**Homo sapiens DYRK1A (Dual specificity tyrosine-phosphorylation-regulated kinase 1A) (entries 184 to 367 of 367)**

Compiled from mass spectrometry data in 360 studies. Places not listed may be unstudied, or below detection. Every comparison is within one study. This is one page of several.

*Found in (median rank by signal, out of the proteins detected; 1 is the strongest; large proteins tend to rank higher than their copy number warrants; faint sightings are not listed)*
- double-positive cells: no. 3800 of 5800 (1 study)
- iPSC-derived neurons: no. 4100 of 6800 (4 studies, 2600 to 4400)
- HMC3 cells: no. 4500 of 8100 (2 studies, 3700 to 5200)
- neurons: no. 3800 of 5800 (1 study)
- VL-17A cells: no. 3900 of 6100 (1 study)
- choroid plexus organoids: no. 4000 of 6300 (1 study)
- JJN-3 cells: no. 4600 of 8400 (1 study)
- lung endothelial cells: no. 4600 of 8500 (1 study)
- SD-1 cells: no. 3800 of 5700 (1 study)
- proximal tubular epithelial cells: no. 4000 of 6400 (1 study)
- Huh7 cells: no. 5000 of 9800 (3 studies, 4300 to 6400)
- H460 cells: no. 4100 of 6500 (1 study)
- aortic endothelial cells: no. 4700 of 8600 (1 study)
- RC-K8 cells: no. 4500 of 7800 (1 study)
- OCI-AML3 cells: no. 4000 of 6000 (1 study)
- HaCaT cells: no. 4400 of 7500 (2 studies, 3900 to 4900)
- OCI-AML2 cells: no. 4000 of 6100 (1 study)
- RKO cells: no. 4400 of 7400 (1 study)
- HCT116 cells: no. 4500 of 7800 (9 studies, middle half 4200 to 4600)
- OVCAR-3 cells: no. 4800 of 8700 (2 studies, 4300 to 5300)
- ML-2 cells: no. 3900 of 5800 (1 study)
- MFM223 and MDA-MB-231 cells: no. 4300 of 6900 (1 study)
- GSC456 glioblastoma stem cells: no. 4300 of 7000 (1 study)
- NB4 cells: no. 4000 of 6000 (1 study)
- liver endothelial cells: no. 4700 of 8400 (1 study)
- synovial fibroblasts: no. 4000 of 6000 (1 study)
- kidney endothelial cells: no. 4700 of 8500 (1 study)
- skin tumor: no. 4200 of 6500 (1 study)
- EOL-1 cells: no. 3900 of 5900 (1 study)
- SW620 cells: no. 4400 of 7200 (2 studies, 3300 to 5500)
- GAMG cells: no. 4300 of 7000 (2 studies, 4300 to 4400)
- SNU-C5 cells (Homo sapiens with Escherichia coli): no. 5000 of 9100 (1 study)
- LNCaP cells: no. 4100 of 6300 (3 studies, 4000 to 4800)
- Ramos cells: no. 4200 of 6600 (3 studies, 200 to 4300)
- NCI-H2030 cells: no. 4700 of 7900 (1 study)
- NCI-H929 cells: no. 4800 of 8500 (1 study)
- HepG2 cells: no. 4700 of 8200 (3 studies, 1400 to 5400)
- MOLM-13 cells: no. 4000 of 5800 (3 studies, 1800 to 6400)
- SW480 cells: no. 4800 of 8200 (4 studies, 4100 to 5600)
- foreskin fibroblasts: no. 4500 of 7200 (1 study)
- HT-29 cells: no. 4500 of 7100 (2 studies)
- A549 cells: no. 4700 of 7900 (7 studies, 3300 to 5200)
- cultured adipocytes: no. 4100 of 6000 (1 study)
- CD8+ CAR-T cells: no. 4300 of 6400 (1 study)
- left ventricle: no. 4200 of 6200 (3 studies, 3400 to 4500)
- iPSC-derived endothelial cells: no. 4400 of 6700 (1 study)
- SNU-C5 cells: no. 4800 of 8000 (1 study)
- U-87 MG cells: no. 4800 of 7900 (2 studies, 4300 to 5200)
- articular chondrocytes: no. 4600 of 7200 (1 study)
- A673 cells: no. 4300 of 6300 (1 study)
- WM239A cells: no. 4600 of 7200 (1 study)
- BJ-5ta cells: no. 4400 of 6400 (1 study)
- MEG-01 cells: no. 4700 of 7400 (1 study)
- BT-20 cells: no. 4900 of 8100 (1 study)
- SK-MEL-2 cells: no. 4900 of 8000 (1 study)
- melanoma: no. 4700 of 7400 (2 studies, 4400 to 5000)
- HFFF2 cells (Homo sapiens with Human betaherpesvirus 5): no. 4500 of 6800 (1 study)
- organotypic epidermis: no. 4500 of 6700 (1 study)
- OV81.2 cells: no. 4700 of 7200 (1 study)
- lung: no. 5500 of 9800 (2 studies, 4800 to 6100)
- cultured cancer cells: no. 5000 of 8300 (1 study)
- 293T cells (Homo sapiens with Severe acute respiratory syndrome coronavirus 2): no. 4800 of 7600 (1 study)
- PANC-1 cells: no. 4900 of 7800 (1 study)
- 293T cells: no. 4800 of 7600 (1 study)
- LPS141 cells: no. 5000 of 8200 (1 study)
- blood outgrowth endothelial cells: no. 5100 of 8300 (1 study)
- CD4+ T cells: no. 5000 of 7700 (2 studies, 4900 to 5000)
- cardiac endothelial cells: no. 5200 of 8400 (1 study)
- colon organoids: no. 4900 of 7500 (1 study)
- lymphoma cell lines: no. 5400 of 9100 (1 study)
- prostate cancer cells: no. 5600 of 9600 (1 study)
- cholangiocytes: no. 4900 of 7500 (1 study)
- Huh7 cells (Homo sapiens with Severe acute respiratory syndrome coronavirus 2): no. 5000 of 7600 (1 study)
- A549-hACE2 cells: no. 4700 of 6700 (1 study)
- EBC-1 cells: no. 4800 of 7100 (1 study)
- endothelial colony forming cells: no. 5200 of 8300 (1 study)
- NCI-H1975 cells: no. 5100 of 7900 (1 study)
- NB1 cells: no. 5300 of 8300 (2 studies, 4400 to 6100)
- urothelial cells: no. 5000 of 7500 (1 study)
- A-498 cells: no. 5000 of 7400 (1 study)
- hTERT RPE-1 cells: no. 5100 of 7800 (2 studies, 4800 to 5400)
- DLD-1 cells: no. 5600 of 9300 (2 studies, 5100 to 6100)
- MCF10A cells: no. 5000 of 7500 (2 studies, 3900 to 6200)
- skin organoid epidermis: no. 4900 of 7100 (1 study)
- OV231 cells: no. 4900 of 7200 (1 study)
- BE(2)-C cells: no. 5000 of 7400 (1 study)
- urothelial cells (Homo sapiens with BK polyomavirus): no. 5100 of 7500 (1 study)
- HT-1080 cells: no. 5500 of 8200 (1 study)
- SU.86.86 cells: no. 5400 of 7900 (1 study)
- T-REx-293 cells: no. 5900 of 8900 (1 study)
- PSN1 cells: no. 6000 of 8900 (1 study)
- SW1463 cells: no. 5900 of 8600 (1 study)

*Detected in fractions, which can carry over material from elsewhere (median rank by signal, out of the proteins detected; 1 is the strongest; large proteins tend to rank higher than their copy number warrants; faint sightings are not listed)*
- HEK293T cells, gel filtration complex fractions: no. 290 of 1500 (1 study)
- Jurkat cells, extracellular vesicles: no. 1000 of 3600 (1 study)

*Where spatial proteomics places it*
- nucleus: U2OS cells, NCI-H727 cells, THP-1 cells
- cytosol, including cytoskeleton (UniProt gives nucleus): NCI-H322 cells, U251 cells

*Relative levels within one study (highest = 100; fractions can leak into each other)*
- SET-2 cells 100, UT-7 cells 63, HEL92.1.7 cells 48, ME-1 cells 46, down to OCI-AML5 cells 16
- COR-L24 cells 100, TT cells 83, SU.86.86 cells 31, KYSE-270 cells 16
- Jurkat cells 100, SK-N-AS cells 69, CAL-33 cells 47, HEK293T cells 45
- RPE1 cells 100, HCT116 cells 99, HEK293T cells 96, U2OS cells 46
- Jurkat cells 100, K562 cells 86, MCF7 cells 58, NCI-H2030 cells 53, down to SK-MEL-147 cells 25
- Jurkat cells 100, HEK293 cells 37, K562 cells 31, MCF7 cells 28, down to RKO cells 8
- MOLM-16 cells 100, NOMO-1 cells 38, K562 cells 37

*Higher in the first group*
- human Calu-3 cells | SARS-CoV-2 infection (24 h) vs mock | 1.3x (n=3)
- human cerebral organoids derived from stem cells | day 43 vs day 0 of differentiation | 1.5x (n=4)
- human cerebral organoids derived from stem cells | day 70 vs day 0 of differentiation | 1.6x (n=4)
- human cerebral organoids derived from stem cells | day 120 vs day 0 of differentiation | 1.4x (n=4)
- 10-week cortical organoids differentiated from human induced pluripotent stem cells vs human induced pluripotent stem cells (UCLiOO017-A-1 line) | cortical organoids (IDMA medium) vs undifferentiated iPSCs | 2x (n=3)
- embryoid bodies differentiated from human hi12 iPSCs vs human hi12 induced pluripotent stem cells | embryoid bodies vs iPSCs | 1.4x (n=3)
- human HCC827 lung adenocarcinoma cells | gefitinib-resistant HCC827/GR vs parental HCC827 | 1.6x (n=3)
- crude chromatin fraction of human HEK293 cells | heat shock vs control | 1.7x (n=3)
- human HEK293 cells | COX6B1 knockout vs wild type | 1.5x (n=3)
- human hiPSC-derived Ngn2-induced neurons vs human hiPSCs | Ngn2-induced neurons (18 days) vs hiPSCs | 1.6x (n=2)
- H9 human embryonic stem cells differentiating into induced neurons by NGN2 induction | day 4 vs day 0 of neuronal differentiation | 1.3x (n=2)
- H9 human embryonic stem cells differentiating into induced neurons by NGN2 induction | day 6 vs day 0 of neuronal differentiation | 1.7x (n=2)
- H9 human embryonic stem cells differentiating into induced neurons by NGN2 induction | day 8 vs day 0 of neuronal differentiation | 1.6x (n=2)
- H9 human embryonic stem cells differentiating into induced neurons by NGN2 induction | day 10 vs day 0 of neuronal differentiation | 1.7x (n=2)
- H9 human embryonic stem cells differentiating into induced neurons by NGN2 induction | day 12 vs day 0 of neuronal differentiation | 1.8x (n=2)
- human iPSC-derived cells carrying doxycycline-inducible NGN2, cultured feeder-free | day 7 of neuronal induction vs undifferentiated iPSCs | 1.6x (n=3)
- human iPSC-derived cells carrying doxycycline-inducible NGN2, cultured feeder-free | day 14 of neuronal induction vs undifferentiated iPSCs | 1.7x (n=3)
- human induced pluripotent stem cells 201B7 vs human dermal fibroblasts HDF1388 in culture | iPSC 201B7 vs parental dermal fibroblasts | 2.3x (n=3)
- human KOLF2.1J iPSCs differentiated into neurons in culture | day 3 of neuronal differentiation vs undifferentiated iPSCs | 1.6x (n=5)
- human KOLF2.1J iPSCs differentiated into neurons in culture | day 7 of neuronal differentiation vs undifferentiated iPSCs | 2.5x (n=5)
- human KOLF2.1J iPSCs differentiated into neurons in culture | day 10 of neuronal differentiation vs undifferentiated iPSCs | 3x (n=5)
- human KOLF2.1J iPSCs differentiated into neurons in culture | day 14 of neuronal differentiation vs undifferentiated iPSCs | 3.4x (n=5); this study has 2 more such comparisons
- immortalized human KM155C25 skeletal muscle satellite cells | differentiation day 2 (48 h) vs proliferating myoblasts (day -1) | 1.4x (n=3)
- immortalized human KM155C25 skeletal muscle satellite cells | differentiation day 3 (72 h) vs proliferating myoblasts (day -1) | 1.7x (n=3)
- immortalized human KM155C25 skeletal muscle satellite cells | differentiation day 4 (96 h) vs proliferating myoblasts (day -1) | 1.9x (n=3)
- human MCF7 breast cancer cells | long-term estrogen-deprived (LTED) vs parental, both serum-starved and unstimulated | 1.5x (n=3)
- human MCF7 breast cancer cells | long-term estrogen-deprived (LTED) cells in their own estrogen-free medium vs parental cells in normal medium | 1.7x (n=3)
- human MCF7 breast cancer cells | long-term estrogen deprivation vs parental regular medium | 1.8x (n=3)
- primary human myotubes differentiated in culture from skeletal muscle myoblasts in serum-free medium | IGF1 supplementation vs none, day 3 of differentiation | 1.6x (n=4)
- primary human myotubes differentiated in culture from skeletal muscle myoblasts in serum-free medium | IGF1 supplementation vs none, day 5 of differentiation | 1.5x (n=4)
- primary human myotubes differentiated in culture from skeletal muscle myoblasts in serum-free medium | IGF1 supplementation vs none, day 7 of differentiation | 1.6x (n=4)
- primary human myotubes differentiated in culture from skeletal muscle myoblasts in serum-free medium | IGF1 supplementation vs none, day 8 of differentiation | 1.7x (n=4); this study has 2 more such comparisons
- human ReNcell neural stem cells differentiated into neurons | day 3 vs day 0 of neuronal induction, 2D culture | 1.3x (n=2)
- human SH-SY5Y neuroblastoma cells | differentiated vs undifferentiated, wild type | 2.4x (n=3)

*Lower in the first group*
- human A375 melanoma cells | CR-1-31-B (10 nM, 36 h) vs DMSO | 1.7x (n=4)
- BRAF-inhibitor-resistant human A375R melanoma cells selected with PLX4032 | CR-1-31-B (10 nM, 36 h) vs DMSO | 1.7x (n=4)
- primary B cells isolated from human peripheral blood and cultured | EBV infection (2 days) vs uninfected | 1.4x (n=3)
- primary B cells isolated from human peripheral blood and cultured | EBV infection (4 days) vs uninfected | 1.4x (n=3)
- primary B cells isolated from human peripheral blood and cultured | EBV infection (7 days) vs uninfected | 1.3x (n=3)
- primary B cells isolated from human peripheral blood and cultured | EBV infection (14 days) vs uninfected | 1.3x (n=3)
- human iPSC-derived cardiomyocytes | day 60 vs day 5 of maturation, cTnC D65A mutant | 6.2x (n=3)
- human Ff-I01 iPSCs differentiated into hepatocyte-like cells in 2D culture | day 21 of differentiation vs day 0 iPSCs | 1.4x (n=3)
- human MDA-MB-231 breast cancer cells | palbociclib (7 days) vs DMSO, in serum-containing medium | 1.7x (n=2)
- human MDA-MB-231 breast cancer cells | palbociclib (7 days) vs DMSO, serum-free medium for the last 24 h | 1.6x (n=3)
- human SKOV3 ovarian cancer cells | PIK3R2 siRNA vs nonspecific siRNA | 1.7x (n=3)
- human WI-38 fibroblast cells | aging vs control | 1.9x

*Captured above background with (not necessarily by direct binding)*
- anti-His pull-downs from human A549 lung carcinoma cells transfected with GFP-His-tagged constructs | NCAP-GFP-His pull-down vs GFP-His alone, both after 100 µM arsenite for 1 h | quantified only in NCAP, arsenite (n=3)
- co-immunoprecipitations from human A549-ACE2 cells | anti-SND1 pull-down vs IgG, uninfected cells | 3.9x (n=2)
- co-immunoprecipitations from human A549-ACE2 cells | anti-SND1 pull-down vs IgG, SARS-CoV-2 infected cells | 4.9x (n=2)
- anti-FLAG pull-downs from human BT-12 atypical teratoid rhabdoid tumor cells | 3xFLAG-AMBRA1 pull-down vs 3xFLAG alone | quantified only in BT12 AMBRA1 (n=5)
- anti-FLAG pull-downs from human BT-16 atypical teratoid rhabdoid tumor cells | 3xFLAG-AMBRA1 pull-down vs 3xFLAG alone | quantified only in BT16 AMBRA1 (n=5)
- anti-FLAG pull-downs from human CHLA-266 atypical teratoid rhabdoid tumor cells | 3xFLAG-AMBRA1 pull-down vs 3xFLAG alone, both with pevonedistat | 2.2x (n=5)
- anti-HA pull-downs from human cultured cells arrested in mitosis with nocodazole and treated with BI-2536 | PLK1-3HA pull-down vs control pull-down | 34x (n=6)
- biotinylated DNA pull-downs from nuclear extracts of human glioblastoma stem cells | IQGAP3 promoter region 1 DNA pull-down vs control pull-down | 8.3x (n=2)
- anti-V5 pull-downs from human HAP1 cells | GSE1-V5 pull-down vs untagged control pull-down, both etoposide-treated | 2.1x (n=3)
- anti-HA pull-downs from human HEK293 cells | P44L HA-N-MYC pull-down vs control pull-down | quantified only in P44L N-MYC (n=2)
- anti-FLAG pull-downs from human HEK293T cells | FLAG-SCRIB pull-down vs control pull-down | 550x (n=9)
- XO44 probe pull-downs from human HEK293T cells | XO44 probe pull-down vs no-probe control | quantified only in Probe only (n=2)
- XO44 kinase-probe pull-downs from human HEK293T cells | XO44 probe vs no probe | quantified only in probe only (n=2)
- NME1 pull-downs from human HEK293T cell lysate | oligo-pS94-NME1 bait vs pS94-NME1 bait | quantified only in oligo-pS94-NME1 (n=4, technical repeats)
- anti-FLAG pull-downs from transiently transfected human HEK293tsa cells | FLAG-RFX7 pull-down vs empty FLAG vector pull-down | quantified only in FLAG-RFX7 (n=4)
- RNA-binding protein pull-downs from human Jurkat T cells co-incubated with EVs from RBE cells | EV RNA-tagged pull-down vs control, 1 h co-incubation | 2.5x (n=3)
- probe-labelled proteins enriched by NeutrAvidin pull-down from human Jurkat cells | probe XO44 (2 µM, 1 h) vs DMSO | 2.7x (n=3)
- XO44 probe pull-downs from human MV4-11 cells | XO44 probe vs no-probe vehicle | quantified only in Probe only (n=2)
- XO44 probe pull-downs from human MV4-11 cells | XO44 probe vs no probe | quantified only in Probe only (n=2)

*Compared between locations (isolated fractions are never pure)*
- Homo sapiens iPSC-derived cortical neurons | neurites vs somata, wild-type ZNF804A | 1.6x higher (n=5)
- Homo sapiens | skull vs pelvis | 1.8x lower (n=15)

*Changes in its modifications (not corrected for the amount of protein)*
- K130 acetylation (Q13627): human HAP1 cells | MS-275 (3 µM, 24 h) vs untreated | 1.3x lower (n=3)
- S127 phosphorylation (Q13627): human BL-2 Burkitt lymphoma cells | 30 min anti-IgM stimulation vs unstimulated, both with DMSO solvent | 1.7x lower (n=2)
- S555 phosphorylation (Q13627): human DLD-1 cells | 10% serum (10 min) vs untreated | 1.8x lower (n=4)
- S555 phosphorylation (Q13627): human HaCaT cells | 10% serum (10 min) vs untreated | 2.4x lower (n=4)
- S748 phosphorylation (Q13627): human DLD-1 cells | 10% serum (10 min) vs untreated | 1.7x lower (n=4)
- S748 phosphorylation (Q13627): human U251 glioblastoma cells | 10 µM ALGERNON (72 h) vs untreated | 2.4x lower (n=4)
- Y145 phosphorylation (Q13627): human K562 chronic myeloid leukemia cells and their imatinib-resistant derivative ImR | imatinib vs untreated in K562 | 3.2x lower (n=4)
- Y321 phosphotyrosine (Q13627): washed blood platelets from healthy adult volunteers | CRP-XL (10 µg/ml, 5 min) vs resting | 1.6x lower (n=5)
- Y321 phosphorylation (Q13627): human OE19 oesophageal adenocarcinoma cells | lapatinib (24 h) vs DMSO | 1.5x higher (n=3)
- Y321 phosphorylation (Q13627): human OVCAR5 ovarian cancer cells | cisplatin for 24 h vs untreated, V5-CT45 cells | 1.9x lower (n=4)
- Y321 phosphorylation (Q13627): human RPE-1 retinal pigment epithelial cells | DYRK1A(WT)-SFB overexpression vs parental | 8.1x higher (n=4)
- Y321 phosphorylation (Q13627): human RPE-1 retinal pigment epithelial cells | kinase-dead DYRK1A(K188R)-SFB vs wild-type DYRK1A-SFB overexpression | 9.9x lower (n=4)
- Y321 phosphorylation (Q13627): human pluripotent stem cells differentiating into cerebral organoids | 4 days vs 0 min of differentiation | 1.4x higher (n=4)
- Y321 phosphorylation (Q13627): human pluripotent stem cells differentiating into cerebral organoids | 8 days vs 0 min of differentiation | 1.4x higher (n=4)